**Intercellular adhesion molecule 1 (ICAM1) in Bos taurus**

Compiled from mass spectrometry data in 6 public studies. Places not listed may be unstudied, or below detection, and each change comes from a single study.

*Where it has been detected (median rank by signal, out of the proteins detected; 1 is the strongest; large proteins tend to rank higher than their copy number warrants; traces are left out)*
- peripheral blood lymphocytes [rank 280 of 1900 (1 study)]
- 4-6 cell embryo [rank 820 of 1600 (1 study)]
- testis [rank 1800 of 4400 (1 study)]
- blastocyst [rank 1200 of 2000 (1 study)]
- kidney [rank 2000 of 5200 (1 study)]
- granulosa cells [rank 2600 of 4100 (1 study)]

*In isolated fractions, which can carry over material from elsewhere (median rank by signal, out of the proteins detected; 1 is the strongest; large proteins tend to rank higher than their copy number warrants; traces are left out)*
- BL20 cells, extracellular vesicles (Bos taurus with Theileria annulata) [rank 100 of 810 (1 study)]

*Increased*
- peripheral blood lymphocytes of cows whose calves had bovine neonatal pancytopenia (immune deviant phenotype) | pokeweed mitogen (48 h) vs unstimulated, in BNP immune deviant cows | 3.3× (n=2)